Title: Heterogeneous nuclear ribonucleoprotein A1-like 2 (HNRNPA1L2), Homo sapiens

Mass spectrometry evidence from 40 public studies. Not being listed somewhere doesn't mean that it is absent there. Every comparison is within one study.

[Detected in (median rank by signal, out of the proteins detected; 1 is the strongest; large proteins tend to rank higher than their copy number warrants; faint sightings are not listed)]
aortic smooth muscle cells | rank 89 of 5300 (1 study)
melanoma | rank 160 of 4800 (1 study)
C-33 A cells | rank 88 of 1400 (1 study)
HCC827 cells | rank 160 of 4500 (2 studies, 73 to 250)
SiHa cells | rank 110 of 1400 (1 study)
Caki-1 cells | rank 150 of 2200 (1 study)
786-O cells | rank 160 of 1600 (1 study)
OCI cells | rank 270 of 2900 (1 study)
vertebral bone | rank 140 of 360 (1 study)
Kasumi-1 cells | rank 490 of 4200 (1 study)
MDA-MB-231-LM2 cells | rank 580 of 5600 (1 study)
MCF7-TR cells | rank 360 of 1300 (1 study)
urinary bladder | rank 640 of 3100 (2 studies, 270 to 1000)
SK-BR-3 cells | rank 880 of 5600 (1 study)
thyroid | rank 540 of 1900 (2 studies, 170 to 900)
medulloblastoma | rank 1300 of 7200 (1 study)
chorionic villi | rank 720 of 1500 (1 study)
MO3.13 cells | rank 730 of 1300 (2 studies, 500 to 970)
CD4+ T cells | rank 1900 of 7700 (1 study)
lymph node | rank 1200 of 2000 (1 study)
decidua | rank 1300 of 1900 (1 study)
NCI-H292 cells | rank 2300 of 6000 (1 study)
SW1463 cells | rank 2900 of 8600 (1 study)
pancreatic cancer cells | rank 2500 of 6300 (1 study)
brainstem organoids | rank 2000 of 3000 (1 study)
Jurkat cells | rank 3600 of 7400 (2 studies, 2600 to 4700)
induced hepatocytes | rank 4000 of 5900 (1 study)

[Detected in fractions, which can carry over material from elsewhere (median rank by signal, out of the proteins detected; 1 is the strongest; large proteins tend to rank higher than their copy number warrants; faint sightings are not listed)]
H69AR cells, membranes | rank 37 of 830 (1 study)

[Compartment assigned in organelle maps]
nuclear body | HEK293 cells
nucleus | SGBS preadipocytes

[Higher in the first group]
human HCT116 cells | indisulam (24 h) vs DMSO | 1.6× (n=6)
human HMC3 microglial cells | narciclasine (24 h) vs DMSO | 1.5× (n=3)
human induced pluripotent stem cells 201B7 vs human dermal fibroblasts HDF1388 in culture | iPSC 201B7 vs parental dermal fibroblasts | 2.8× (n=3)

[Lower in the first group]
primary B cells isolated from human peripheral blood and cultured | EBV infection (2 days) vs uninfected | 1.4× (n=3)
primary B cells isolated from human peripheral blood and cultured | EBV infection (4 days) vs uninfected | 2.3× (n=3)
human HCC827 lung adenocarcinoma cells | gefitinib-resistant HCC827/GR vs parental HCC827 | 1.5× (n=3)
human induced pluripotent stem cells differentiated into keratinocytes in culture | day 17 of differentiation vs day 0 | 1.9× (n=5)
human iPSC-derived (KOLF2.1J) neurons differentiated for 21 days | HSV-1 (MOI 0.1, 5 days) vs mock infection | 4.5× (n=3)
human POE Ewing sarcoma cells with doxycycline-inducible EWSR1-FLI1 shRNA | doxycycline-induced EWSR1-FLI1 knockdown vs untreated | 3.4× (n=3)

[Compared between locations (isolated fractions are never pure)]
human neural stem cells | nucleus vs whole cell input | 1.6× higher (n=4)
human neural stem cells | nucleus vs cytosol | 1.7× higher (n=4)

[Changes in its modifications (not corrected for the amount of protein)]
S313 phosphorylation (Q32P51): human PANC-1 pancreatic carcinoma cells | vvDD-IL2 vaccinia virus infection vs mock | 4.3× higher (n=4)